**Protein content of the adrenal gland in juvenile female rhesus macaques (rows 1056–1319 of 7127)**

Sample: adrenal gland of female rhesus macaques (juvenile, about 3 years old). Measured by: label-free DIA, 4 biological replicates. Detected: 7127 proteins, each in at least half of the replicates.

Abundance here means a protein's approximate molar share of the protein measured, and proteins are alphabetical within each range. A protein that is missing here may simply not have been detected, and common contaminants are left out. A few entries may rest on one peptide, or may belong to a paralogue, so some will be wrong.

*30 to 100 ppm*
gene_or_accession,protein_id,name
A0A1D5Q0P6,A0A1D5Q0P6,
A0A1D5Q150,A0A1D5Q150,
A0A1D5Q3R0,A0A1D5Q3R0,
A0A1D5Q473,A0A1D5Q473,
A0A1D5Q490,A0A1D5Q490,
A0A1D5Q4K0,A0A1D5Q4K0,
A0A1D5Q4P4,A0A1D5Q4P4,
A0A1D5Q516,A0A1D5Q516,
A0A1D5Q6B6,A0A1D5Q6B6,Large ribosomal subunit protein eL24
A0A1D5Q7F7,A0A1D5Q7F7,
A0A1D5Q9Z0,A0A1D5Q9Z0,
A0A1D5QAI4,A0A1D5QAI4,
A0A1D5QB27,A0A1D5QB27,
A0A1D5QE69,A0A1D5QE69,
A0A1D5QEH5,A0A1D5QEH5,
A0A1D5QG24,A0A1D5QG24,
A0A1D5QG32,A0A1D5QG32,
A0A1D5QLD8,A0A1D5QLD8,
A0A1D5QNC7,A0A1D5QNC7,
A0A1D5QQ04,A0A1D5QQ04,
A0A1D5QQR3,A0A1D5QQR3,
A0A1D5QS02,A0A1D5QS02,
A0A1D5QTJ0,A0A1D5QTJ0,
A0A1D5QTZ3,A0A1D5QTZ3,
A0A1D5QUI1,A0A1D5QUI1,
A0A1D5QWM5,A0A1D5QWM5,
A0A1D5QX89,A0A1D5QX89,
A0A1D5R1N5,A0A1D5R1N5,
A0A1D5R3E6,A0A1D5R3E6,
A0A1D5R3Z1,A0A1D5R3Z1,
A0A1D5R848,A0A1D5R848,
A0A1D5R894,A0A1D5R894,
A0A1D5R913,A0A1D5R913,
A0A1D5RAS1,A0A1D5RAS1,
A0A1D5RED3,A0A1D5RED3,
A0A1D5RF14,A0A1D5RF14,
A0A1D5RJI4,A0A1D5RJI4,
A0A1D5RJN2,A0A1D5RJN2,
A0A1D5RL49,A0A1D5RL49,
ACOT4,A0A1D5RFZ2,palmitoyl-CoA hydrolase
ACTN2,F7GBD5,F-actin cross-linking protein
ADD1,A0A1D5R5T2,Alpha-adducin
AIMP2,G7MNN1,Aminoacyl tRNA synthase complex-interacting multifunctional protein 2
AKR1A1,G7MGP9,Aldo-keto reductase family 1 member A1
ALDH1B1,F7H5N9,aldehyde dehydrogenase (NAD(+))
ALDH1L1,A0A1D5QNH6,10-formyltetrahydrofolate dehydrogenase
ALDH3A1,A0A1D5QSR3,Aldehyde dehydrogenase
AMBP,F6UQI4,Protein AMBP
AP1B1,F7FHI8,AP complex subunit beta
API5,F7EXC8,Apoptosis inhibitor 5
APOC2,G7NMB2,Apolipoprotein C-II
APOOL,H9FQ49,MICOS complex subunit
ARHGDIB,G7N6F2,Rho GDP dissociation inhibitor beta
ARL8A,H9Z596,ADP-ribosylation factor-like protein 8A
ASPN,G7NF18,Asporin
ATL3,H9FSM0,Atlastin GTPase 3
ATP5MJ,F7CEF1,ATP synthase membrane subunit j
ATP6V0A1,F7FMM0,V-type proton ATPase subunit a
BIN1,A0A1D5Q949,Bridging integrator 1
CACYBP,F7FP94,Calcyclin-binding protein
CAPG,G7NAI4,Macrophage-capping protein
CCAR2,F6RJW4,Cell cycle and apoptosis regulator 2
CDC37,A0A1D5RA77,Hsp90 co-chaperone Cdc37
CFAP44,F6YHK3,Cilia- and flagella-associated protein 44
CISD2,F6URX4,CDGSH iron-sulfur domain-containing protein 2
CLEC3B,F6T0W5,C-type lectin domain family 3 member B
CLNS1A,A0A1D5QSS3,Methylosome subunit pICln
CMC2,G7NR49,COX assembly mitochondrial protein
COA6,F6RUZ2,Cytochrome c oxidase assembly factor 6 homolog
COPB1,G7NDV5,Coatomer subunit beta
COTL1,F7F1L7,Coactosin-like protein
COX7C,A0A1D5QG74,"Cytochrome c oxidase subunit 7C, mitochondrial"
COX8A,F6T9S8,Cytochrome c oxidase subunit 8
CPNE3,A0A1D5R0P5,Copine-3
CRK,H9FQ57,Adapter molecule crk
CRNKL1,F6T9A8,Crooked neck-like protein 1
CSE1L,F7AUV0,Exportin-2
CTNNB1,F7GNE4,Catenin beta-1
DDAH1,F7HB67,Dimethylarginine dimethylaminohydrolase 1
DECR2,F6WJI8,"Peroxisomal 2,4-dienoyl-CoA reductase [(3E)-enoyl-CoA-producing]"
DENR,H9G148,Density-regulated protein
DERL1,A0A1D5QL17,Derlin
DHCR7,I0FPN5,7-dehydrocholesterol reductase
DHDH,H9EXM3,"Trans-1,2-dihydrobenzene-1,2-diol dehydrogenase"
DNAJA2,G7NP88,DnaJ homolog subfamily A member 2
DNM1L,F7GI57,Dynamin-1-like protein
EFTUD2,G7NIZ0,116 kDa U5 small nuclear ribonucleoprotein component
EGK_00474,G7MI10,RRM domain-containing protein
EGK_00788,G7MH75,Leucine-rich repeat-containing protein 42
EGK_03108,G7N433,NADH dehydrogenase [ubiquinone] 1 alpha subcomplex subunit 6
EGK_06115,G7NCU2,Neuroblast differentiation-associated protein AHNAK
EGK_07118,G7ND69,Thymocyte nuclear protein 1
EGK_08321,G7NGJ1,Vitronectin
EGK_09066,G7NH74,N-sulfoglucosamine sulfohydrolase
EGK_09503,G7NK83,Proteasome assembly chaperone 2
EGK_10563,G7NMX7,26S proteasome non-ATPase regulatory subunit 8
EGK_11856,G7MJ71,"Methylcrotonoyl-CoA carboxylase subunit alpha, mitochondrial"
EGK_14499,G7MQS9,Adenylyl cyclase-associated protein
EGK_16033,G7MRU2,Ankyrin-2
EGK_17110,G7MVU9,"Arginine--tRNA ligase, cytoplasmic"
EIF2S3,F7DQV0,protein-synthesizing GTPase
EIF3A,F7EKN1,Eukaryotic translation initiation factor 3 subunit A
EIF3B,F6RP77,Eukaryotic translation initiation factor 3 subunit B
EIF3D,A0A1D5Q459,Eukaryotic translation initiation factor 3 subunit D
EIF3F,F6V6M4,Eukaryotic translation initiation factor 3 subunit F
EIF3I,H9G180,Eukaryotic translation initiation factor 3 subunit I
EPB41L2,F7BWK5,Erythrocyte membrane protein band 4.1 like 2
F6PRV3,F6PRV3,
F6PTJ8,F6PTJ8,
F6RSH7,F6RSH7,
F6VGU6,F6VGU6,
F6VZ47,F6VZ47,
F6W271,F6W271,
F6WB73,F6WB73,
F6WPP9,F6WPP9,
F7BS81,F7BS81,
F7CVX8,F7CVX8,
F7FEL4,F7FEL4,
F7GG28,F7GG28,
F7GKI2,F7GKI2,
F7GMK4,F7GMK4,Ig-like domain-containing protein
F7GX08,F7GX08,
F7GXQ7,F7GXQ7,
F7HCD8,F7HCD8,
FARSB,H9ESI1,Phenylalanine--tRNA ligase beta subunit
FBLN5,A0A1D5RJX9,Fibulin-5
FDFT1,H9EUN1,Squalene synthase
FERMT2,G7MXX4,Fermitin family homolog 2 isoform 2
FKBP1A,F6XMD4,peptidylprolyl isomerase
FKBP4,H9ERN7,peptidylprolyl isomerase
FKBP5,G7MRT5,peptidylprolyl isomerase
G7MLU9,G7MLU9,
G7MTQ3,G7MTQ3,
G7N6T5,G7N6T5,
GAA,F7AD90,Lysosomal alpha-glucosidase
GCDH,F7F1J7,"Glutaryl-CoA dehydrogenase, mitochondrial"
GFM1,F6UJH2,"Elongation factor G, mitochondrial"
GFPT1,F6TDC4,Glutamine--fructose-6-phosphate aminotransferase [isomerizing] 1
GGT5,H9Z2M1,Glutathione hydrolase 5 proenzyme
GNPDA1,G7MVC5,Glucosamine-6-phosphate isomerase
GPD2,A0A1D5RJ98,Glycerol-3-phosphate dehydrogenase
GSPT1,A0A1D5QHP9,G1 to S phase transition 1
GSTA4,A0A1D5QV65,glutathione transferase
GSTZ1,F6PW84,Maleylacetoacetate isomerase
H1FX,H9YV41,Histone H1x
H9H2M7,H9H2M7,
HARS2,G7MUZ3,histidine--tRNA ligase
HDGF,H9EWD6,Heparin binding growth factor
HDHD2,H9EV26,Haloacid dehalogenase-like hydrolase domain-containing protein 2
HMGCS1,H9ETD6,Hydroxymethylglutaryl-CoA synthase
HPRT1,H9EQK3,Hypoxanthine phosphoribosyltransferase
HSD17B11,F6R2R6,Estradiol 17-beta-dehydrogenase 11
HTRA1,H9FX91,Serine protease HTRA1
HYOU1,A0A1D5QH14,Hypoxia up-regulated protein 1
I0FHL1,I0FHL1,
IDH3G,A0A1D5QTA6,"Isocitrate dehydrogenase [NAD] subunit, mitochondrial"
ILK,A0A1D5R971,Scaffold protein ILK
INA,F7DY27,Vimentin
ISCA2,H9EW17,"Iron-sulfur cluster assembly 2 homolog, mitochondrial"
ISYNA1,F6Z5Z5,Inositol-3-phosphate synthase 1
ITGA1,F7GLS1,Integrin alpha-1
KARS,F6TVH1,Lysine--tRNA ligase
KIF5B,F6TKP6,Kinesin-like protein
LACTB2,G7MZI6,Endoribonuclease LACTB2
LAMA2,F7H3A8,Laminin subunit alpha-2
LAMTOR3,G7MTI2,Ragulator complex protein LAMTOR3
LANCL1,A0A1D5QU99,Glutathione S-transferase LANCL1
LARS,H9ERZ9,"Leucine--tRNA ligase, cytoplasmic"
LCP1,F7A8Z5,Lymphocyte cytosolic protein 1
LMNB1,F6Q273,Lamin B1
LOC706634,F7A219,glutathione transferase
LOC712661,F7GZC0,Perilipin
LOC714226,A0A1D5QBZ2,Uncharacterized protein
LRAT,F6ZN79,Lecithin retinol acyltransferase
LSM3,F7DGD8,U6 snRNA-associated Sm-like protein LSm3
LSM6,F7GFC7,U6 snRNA-associated Sm-like protein LSm6
LSS,I2CTH0,Terpene cyclase/mutase family member
MAGI1,F6V3H6,"Membrane-associated guanylate kinase, WW and PDZ domain-containing protein 1"
MAPK3,H9F856,Mitogen-activated protein kinase
MAT2B,F6RZ93,Methionine adenosyltransferase 2 subunit beta
MECP2,F7GKH5,Methyl-CpG-binding protein 2
MESD,G7MYN0,LRP chaperone MESD
MLEC,I0FWR9,Malectin
MTDH,A0A1D5QDU1,Metadherin
MTPN,F7H568,Myotrophin
MTX2,A0A1D5QU50,Metaxin-2
MVD,F7D4H8,Diphosphomevalonate decarboxylase
NAGK,F6WHT9,N-acetyl-D-glucosamine kinase
ND3,A0A088CEX5,NADH-ubiquinone oxidoreductase chain 3
ND5,A0A088CFX4,NADH-ubiquinone oxidoreductase chain 5
NDUFB4,F7GV51,NADH dehydrogenase [ubiquinone] 1 beta subcomplex subunit 4
NIT1,F6V145,Deaminated glutathione amidase
NMT1,A0A1D5QTZ0,Glycylpeptide N-tetradecanoyltransferase
NONO,G7NRV6,Non-POU domain-containing octamer-binding protein
NOP56,F6R553,Nucleolar protein 56
NPTN,F6YT38,Neuroplastin
NSDHL,G7NS05,"Sterol-4-alpha-carboxylate 3-dehydrogenase, decarboxylating"
NUCB1,F6ZVE3,Nucleobindin-1
NUDC,H9Z4J0,Nuclear migration protein nudC
ORM1,F7H7G9,Alpha-1-acid glycoprotein
OXCT1,F7GQS5,Succinyl-CoA:3-ketoacid-coenzyme A transferase
OXSR1,A0A1D5R0F4,Serine/threonine-protein kinase OSR1
PACSIN2,G7N443,ADP ribosylation factor GTPase activating protein 3
PBXIP1,H9FXK4,Pre-B-cell leukemia transcription factor-interacting protein 1
PCCA,G7NJJ6,"Propionyl-CoA carboxylase alpha chain, mitochondrial"
PCK2,F7E8L2,"Phosphoenolpyruvate carboxykinase [GTP], mitochondrial"
PCYT2,A0A1D5QCI6,ethanolamine-phosphate cytidylyltransferase
PDCD5,F6S8R2,Programmed cell death protein 5
PDE12,F6ZR60,"2',5'-phosphodiesterase 12"
PER1,A0A1I7Q485,Period circadian regulator 1
PLP2,F6VM49,Proteolipid protein 2
PLPP3,F6WFB2,Phospholipid phosphatase 3
PPME1,F7HS20,Protein phosphatase methylesterase 1
PRPF19,G7ND29,Pre-mRNA-processing factor 19
PSMB3,F7EIY0,Proteasome subunit beta
PSMB4,F7H4P3,Proteasome subunit beta
PSMD1,H9FXF7,26S proteasome non-ATPase regulatory subunit 1
PSMD2,F6R1X3,26S proteasome non-ATPase regulatory subunit 2
PSMF1,G7N2Q4,Proteasome inhibitor PI31 subunit
PTGES2,F7HPE9,Prostaglandin E synthase 2
PTGR2,A0A1D5QJB2,Prostaglandin reductase 2
PUF60,F7FN20,Poly(U)-binding-splicing factor PUF60
RAB21,A0A1D5QIE2,Ras-related protein Rab-21
RAB27A,F6PJI4,small monomeric GTPase
RAB3C,F7CYU0,Ras-related protein Rab-3
RALY,F7EG42,RALY heteroous nuclear ribonucleoprotein
RCN1,H9EU26,Reticulocalbin-1
RER1,F7ENZ6,Protein RER1
RPL35,G7NER4,Large ribosomal subunit protein uL29
RRBP1,F6TEB4,Ribosome-binding protein 1
RTRAF,F7E9I3,"RNA transcription, translation and transport factor protein"
S100A11,F7GN53,Protein S100
SARS1,H9FY84,"Serine--tRNA ligase, cytoplasmic"
SEC62,F6TBV4,Translocation protein SEC62
SERPINA3,F6SL79,Alpha-1-antichymotrypsin
SERPINB8,H9EWE1,Serpin B8 isoform a
SLC18A1,F7FNE2,Solute carrier family 18 member A1
SLC25A13,A0A1D5QP46,"Electrogenic aspartate/glutamate antiporter SLC25A13, mitochondrial"
SMAD5,A0A1D5QTX9,Mothers against decapentaplegic homolog
SMS,H9FYS7,Spermine synthase
SNX1,F6QIL5,Sorting nexin-1
SNX2,F7CPF6,Sorting nexin-2
SRP68,F7D5D4,Signal recognition particle subunit SRP68
SRSF11,F6RMA5,Serine and arginine rich splicing factor 11
SRSF6,H9FYE8,Serine and arginine rich splicing factor 6
SSB,H9FYW7,La ribonucleoprotein
SUGT1,F7FZ92,Protein SGT1 homolog
SURF4,F6Z001,Surfeit locus protein 4
TFG,F7HHW2,Protein TFG isoform 1
TMPO,F7HAV4,Thymopoietin
TMT1A,F6X1K2,Thiol methyltransferase 1A
TOMM70,F7GGN2,Mitochondrial import receptor subunit TOM70
TPT1,A0A1D5R125,Translationally-controlled tumor protein
TROVE2,H9ZCS7,RNA-binding protein RO60
TWF1,A0A1D5Q8A4,Twinfilin-1
TXNRD2,F6Q9R7,thioredoxin-disulfide reductase (NADPH)
UBE2D1,A0A1D5R5P7,CDGSH iron-sulfur domain-containing protein 1
UBE2K,F6UEX6,Ubiquitin-conjugating enzyme E2 K
URB2,F6YMV8,URB2 ribosome biosis homolog
USO1,H9ERT9,General vesicular transport factor p115
VPS29,A0A1D5QIR8,Vacuolar protein sorting-associated protein 29
VWA5A,G7NCN9,von Willebrand factor A domain-containing protein 5A
WARS1,F6QVP0,Solute carrier family 25 member 47
WDR24,A0A1D5REC0,GATOR2 complex protein WDR24